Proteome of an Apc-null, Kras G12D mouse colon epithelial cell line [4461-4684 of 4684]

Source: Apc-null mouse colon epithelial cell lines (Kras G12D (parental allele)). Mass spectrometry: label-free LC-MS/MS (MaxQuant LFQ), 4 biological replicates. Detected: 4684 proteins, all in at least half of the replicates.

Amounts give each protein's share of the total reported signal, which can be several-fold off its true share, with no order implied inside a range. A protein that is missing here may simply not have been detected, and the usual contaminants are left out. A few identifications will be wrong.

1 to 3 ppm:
* Aars2 [Q14CH7]
* Acacb [E9Q4Z2]
* Acd [Q5EE38]
* Actr5 [Q80US4]
* Adarb1 [Q91ZS8]
* Aebp2 [Q9Z248]
* Agk [Q9ESW4]
* Aldh1a1/Aldh1a7 [P24549]
* Amz2 [Q400C8]
* Apaf1 [O88879]
* Arhgef16 [Q3U5C8]
* Arl6ip4 [Q9JM93]
* Arln [Q99M08]
* Ascc1 [Q9D8Z1]
* Atg2a [Q6P4T0]
* Atp6v0c [P63082]
* Atp8a1 [P70704]
* B3glct [Q8BHT6]
* Bcap29 [Q61334]
* Bckdhb [Q6P3A8]
* Bltp3b [A2RSJ4]
* Brap [Q99MP8]
* Bsdc1 [Q80Y55]
* Cactin [Q9CS00]
* Cbr1 [P48758]
* Ccdc127 [Q3TC33]
* Cd14 [P10810]
* Cd276 [Q8VE98]
* Cdc45 [Q9Z1X9]
* Cemip2 [Q5FWI3]
* Cenpq [Q9CPQ5]
* Ciao3 [Q7TMW6]
* Cog6 [Q8R3I3]
* Cox6a1 [P43024]
* Cpsf4 [Q8BQZ5]
* Creld1 [Q91XD7]
* Csnk1g1 [Q8BTH8]
* Cyp2s1 [Q9DBX6]
* Dalrd3 [Q6PJN8]
* Dennd3 [A2RT67]
* Diaph2 [O70566]
* Dnajb12 [Q9QYI4]
* Edrf1 [Q6GQV7]
* Eogt [Q8BYW9]
* Fadd [Q61160]
* Fam114a1 [Q9D281]
* Fancd2 [Q80V62]
* Fbxo22 [Q78JE5]
* Fbxo38 [Q8BMI0]
* Galnt1 [O08912]
* Gmip [Q6PGG2]
* Gmpr2 [Q99L27]
* Gpat3 [Q8C0N2]
* Gpkow [Q56A08]
* Gstm1/Gstm7/Gstm2/… [P10649]
* Gxylt1 [Q3UHH8]
* H2-K1 [P01901]
* Haspin [Q9Z0R0]
* Helz [Q6DFV5]
* Herc2 [Q4U2R1]
* Hexb [P20060]
* Hjurp [Q6PG16]
* Id1 [P20067]
* Ifitm3 [Q9CQW9]
* Ift80 [Q8K057]
* Inhba [Q04998]
* Inpp5f [Q8CDA1]
* Kif21a [Q9QXL2]
* Kptn [Q8VCX6]
* Krit1 [Q6S5J6]
* Kyat3 [Q71RI9]
* Loxl2 [P58022]
* Madd [Q80U28]
* Map4k4 [P97820]
* Mbtps1 [Q9WTZ2]
* Meak7 [Q8K0P3]
* Med11 [Q9D8C6]
* Mgat4a [Q812G0]
* Mis12 [Q9CY25]
* Mob1a [Q921Y0]
* Mphosph8 [Q3TYA6]
* Mrpl3 [Q99N95]
* Mrpl58 [Q8R035]
* Mrs2 [Q5NCE8]
* Mttp [O08601]
* Naa30 [Q8CES0]
* Ncbp3 [Q8BZR9]
* Ndufaf6 [A2AIL4]
* Nf1 [Q04690]
* Nr2c2 [P49117]
* Nusap1 [Q9ERH4]
* Odr4 [Q4PJX1]
* Osbpl8 [B9EJ86]
* Otud1 [Q9CUB6]
* Padi1 [Q9Z185]
* Pbrm1 [Q8BSQ9]
* Pdcd2l [Q8C5N5]
* Pdia5 [Q921X9]
* Pdxk [Q8K183]
* Pias4 [Q9JM05]
* Piga [Q64323]
* Pms2 [P54279]
* Polr3e [Q9CZT4]
* Prcp [Q7TMR0]
* Prpf39 [Q8K2Z2]
* Pten [O08586]
* Ptpra [P18052]
* Pus7l [Q8CE46]
* Pycr1 [Q922W5]
* Pygm [Q9WUB3]
* Q3TEI4 (Uncharacterized protein C15orf39 homolog)
* Rab3a/Rab3d [P63011]
* Rab4a [P56371]
* Rabepk [Q8VCH5]
* Rbm26 [Q6NZN0]
* Rbmx2 [Q8R0F5]
* Riox1 [Q9JJF3]
* Rnf2 [Q9CQJ4]
* Rnf5 [O35445]
* Rtel1 [Q0VGM9]
* Sac3d1 [A6H687]
* Samd1 [D3YXK1]
* Sap130 [Q8BIH0]
* Sass6 [Q80UK7]
* Schip1/Iqcj-Schip1 [P0DPB4]
* Senp7 [Q8BUH8]
* Sepsecs [Q6P6M7]
* Ska3 [Q8C263]
* Slc35e1 [Q8CD26]
* Slfn9 [B1ARD6]
* Snx16 [Q8C080]
* Sp2 [Q9D2H6]
* Spdl1 [Q923A2]
* Srxn1 [Q9D975]
* Ssh1 [Q76I79]
* Steap1 [Q9CWR7]
* Stk10 [O55098]
* Stx8 [O88983]
* Supt20h [Q7TT00]
* Taf1 [Q80UV9]
* Tars3 [Q8BLY2]
* Tgfbr2 [Q62312]
* Tmem131 [O70472]
* Triap1 [Q9D8Z2]
* Trim23 [Q8BGX0]
* Trim26 [Q99PN3]
* Tsr3 [Q5HZH2]
* Txnrd3 [Q99MD6]
* Ubl3 [Q9Z2M6]
* Ubr1 [O70481]
* Unc5b [Q8K1S3]
* Utp14b [Q6EJB6]
* Vipas39 [Q8BGQ1]
* Vps8 [Q0P5W1]
* Vps9d1 [Q8C190]
* Wdr33 [Q8K4P0]
* Wdr89 [Q9D0R9]
* Xpo4 [Q9ESJ0]
* Xrn1 [P97789]
* Zfpl1 [Q9DB43]
* Zmym3 [Q9JLM4]
* Znhit6 [Q3UFB2]

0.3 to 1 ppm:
* Actbl2 [Q8BFZ3]
* Ajuba [Q91XC0]
* Bloc1s5 [Q8R015]
* Caskin2 [Q8VHK1]
* Ccnb2 [P30276]
* Cdk17 [Q8K0D0]
* Clcn5 [Q9WVD4]
* Cyp4f3 [Q99N16]
* Desi2 [Q9D291]
* Dync2i2 [Q5U4F6]
* Erbb2 [P70424]
* Erfe [Q6PGN1]
* Exoc6 [Q8R313]
* Fam20b [Q8VCS3]
* Fastkd2 [Q922E6]
* Fhip1b [Q3U2I3]
* Kdm3a [Q6PCM1]
* Kdm6a/Uty [O70546]
* Klc4 [Q9DBS5]
* Lig4 [Q8BTF7]
* Lin9 [Q8C735]
* Lrrk2 [Q5S006]
* Mau2 [Q9D2X5]
* Mettl15 [Q9DCL4]
* Mettl9 [Q9EPL4]
* Msl3 [Q9WVG9]
* Mtm1 [Q9Z2C5]
* Myo19 [Q5SV80]
* Myo7a [P97479]
* Naaa [Q9D7V9]
* Nab1 [Q61122]
* Ndor1 [A2AI05]
* Ndufa5 [Q9CPP6]
* Nrbf2 [Q8VCQ3]
* Pfkm [P47857]
* Phlda1 [Q62392]
* Phlpp1 [Q8CHE4]
* Polr3d [Q91WD1]
* Ptpre [P49446]
* Rc3h2 [P0C090]
* Rspry1 [Q8BVR6]
* Sash1 [P59808]
* Sco2 [Q8VCL2]
* Sdr39u1 [Q5M8N4]
* Sgo2a [Q7TSY8]
* Slc39a6 [Q8C145]
* Stx16 [Q8BVI5]
* Surf2 [P09926]
* Tbc1d12 [Q6A039]
* Tbc1d23 [Q8K0F1]
* Trim3 [Q9R1R2]
* Vps13c [Q8BX70]
* Zc2hc1c [Q8CCG1]

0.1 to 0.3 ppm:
* Ccz1 [Q8C1Y8]
* Hmgn2 [P09602]
* Kdm4a [Q8BW72]
* Pofut1 [Q91ZW2]
* Prkd3 [Q8K1Y2]
* Shkbp1 [Q6P7W2]
* Taf8 [Q9EQH4]
* Tet1 [Q3URK3]
* Trim24 [Q64127]